# ERLIN2, PHB domain-containing protein in Gallus gallus

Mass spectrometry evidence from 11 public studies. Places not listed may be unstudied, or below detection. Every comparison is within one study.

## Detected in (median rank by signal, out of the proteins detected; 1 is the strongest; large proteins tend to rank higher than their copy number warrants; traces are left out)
• bursa of Fabricius (Gallus gallus with Reticuloendotheliosis virus) — no. 590 of 5600 (1 study)
• chondrogenic micromass culture — no. 900 of 5900 (1 study)
• liver — no. 900 of 3300 (2 studies, 650 to 1200)
• embryonic fibroblasts — no. 920 of 2300 (1 study)
• brain — no. 1700 of 6300 (1 study)
• midbrain — no. 2000 of 5800 (1 study)
• DT40 cells — no. 2100 of 5100 (2 studies, 2000 to 2300)

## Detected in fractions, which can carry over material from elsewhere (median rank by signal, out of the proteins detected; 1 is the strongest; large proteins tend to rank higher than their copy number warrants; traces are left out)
• pectoralis major muscle, sarcoplasmic reticulum — no. 330 of 1700 (1 study)

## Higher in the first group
• chondrogenic micromass cultures from chicken embryonic limb bud chondroprogenitor cells | day 15 vs day 1 of chondrogenic culture | 2.5x (n=3)
• chondrogenic micromass cultures from chicken embryonic limb bud chondroprogenitor cells | day 6 vs day 1 of chondrogenic culture | 1.7x (n=3)

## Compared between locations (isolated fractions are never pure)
• Gallus gallus embryo cells | migrasomes (collagen) vs cell body | 4.1x higher (n=3)
• Gallus gallus embryo cells | migrasomes (trypsin) vs cell body | 3.8x higher (n=2)